Title: Beta-1,3-galactosyltransferase pvg3 (pvg3) in Schizosaccharomyces pombe

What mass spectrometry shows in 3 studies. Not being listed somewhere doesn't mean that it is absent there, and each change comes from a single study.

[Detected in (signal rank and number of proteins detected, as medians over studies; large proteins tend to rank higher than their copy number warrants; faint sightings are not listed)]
cultured cells | #2300 of 3600 (1 study)

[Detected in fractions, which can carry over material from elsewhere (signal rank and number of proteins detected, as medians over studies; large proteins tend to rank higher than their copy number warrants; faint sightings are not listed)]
cultured cells, culture medium | #370 of 2800 (1 study)

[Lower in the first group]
Schizosaccharomyces pombe whole-cell lysates; phosphate-free medium for 24 h vs before starvation: 1.7x